Ras GTPase-activating protein-binding protein gtbp-1 (gtbp-1), Caenorhabditis elegans [Q21351]

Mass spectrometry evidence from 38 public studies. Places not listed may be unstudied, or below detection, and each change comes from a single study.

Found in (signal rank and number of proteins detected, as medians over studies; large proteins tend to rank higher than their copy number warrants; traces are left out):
gonad	no. 150 of 2500 (1 study)
gravid adult	no. 180 of 3400 (1 study)
embryo	no. 170 of 1900 (1 study)
whole animal	no. 310 of 4700 (4 studies, 180 to 350)
whole organism	no. 310 of 4100 (6 studies, 160 to 350)
L4 larva	no. 320 of 3800 (2 studies, 250 to 380)
whole body	no. 360 of 4700 (11 studies, middle half 290 to 440)
germline	no. 170 of 720 (1 study)
young adult	no. 350 of 3000 (4 studies, 160 to 440)
larva	no. 370 of 3300 (1 study)
dauer larva	no. 370 of 3100 (1 study)
adult worm	no. 380 of 2100 (1 study)
whole body (Caenorhabditis elegans with Salmonella enterica)	no. 150 of 320 (1 study)
intestine	no. 610 of 2100 (1 study)
whole worm	no. 630 of 1400 (1 study)

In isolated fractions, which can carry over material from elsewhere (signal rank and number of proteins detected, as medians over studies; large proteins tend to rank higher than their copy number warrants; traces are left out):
L4 larva, mitochondria	no. 180 of 5900 (1 study)
whole animal, insoluble fraction	no. 220 of 3900 (1 study)
whole animal, polysomes	no. 330 of 2900 (1 study)
larva, soluble fraction	no. 180 of 790 (1 study)
whole-animal lysate, soluble fraction	no. 500 of 4000 (1 study)
whole-animal lysate, insoluble fraction	no. 730 of 2700 (1 study)

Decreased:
single whole adult Caenorhabditis elegans worms; adult day 5 vs adult day 1: 1.7× (n=11)
insoluble protein aggregates from Caenorhabditis elegans; day 6 vs day 0, wild type: 1.7× (n=3)

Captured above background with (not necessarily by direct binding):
streptavidin pull-downs from L4-stage Caenorhabditis elegans worms grown on OP50 with biotin at 25 C; MSTR-1::TurboID pull-down vs wild-type N2 (no TurboID): quantified only in MSTR-1 TurboID (n=3)
RNA pull-downs from UV-crosslinked young adult Caenorhabditis elegans lysates; gfp::lin-41 mRNA pulldown vs no-target control: 5.7× (n=3)
RNA pull-downs from UV-crosslinked young adult Caenorhabditis elegans lysates; gld-1::gfp mRNA pulldown vs no-target control: 6.1× (n=3)
GFP-Trap pull-downs from mitochondrial fractions of Caenorhabditis elegans day 1 adults; mitoUFD pull-down vs mitoGFP control pull-down: 3× (n=4)
oligo(dT) pull-downs from young adult wild-type Caenorhabditis elegans worms; UV-crosslinked vs non-crosslinked oligo(dT) capture, wild type: 30× (n=2)
oligo(dT) pull-downs from young adult vhl-1(ok161) mutant Caenorhabditis elegans worms; UV-crosslinked vs non-crosslinked oligo(dT) capture, vhl-1(ok161) mutant: 11× (n=2)

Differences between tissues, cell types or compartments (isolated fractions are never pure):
Caenorhabditis elegans; gonad vs intestine, single-worm tissue: 5.3× higher (n=6)
Caenorhabditis elegans; gonad vs intestine, tissue pooled from five worms: 2.5× higher (n=4)
Caenorhabditis elegans; gonad vs intestine: 4.1× higher (n=3)